Title: yhaN (Uncharacterized protein YhaN) in Bacillus subtilis

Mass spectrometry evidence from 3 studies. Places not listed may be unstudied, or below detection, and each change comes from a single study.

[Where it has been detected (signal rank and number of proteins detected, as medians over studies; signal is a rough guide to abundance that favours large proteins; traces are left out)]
• cultured cells  no. 1000 of 1900 (2 studies, 640 to 1400)

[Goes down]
• pellicle biofilm of Bacillus subtilis NCIB 3610 | 20 h vs 8 h of biofilm growth | 1.9x (n=3)
• pellicle biofilm of Bacillus subtilis NCIB 3610 | 32 h vs 8 h of biofilm growth | 1.8x (n=3)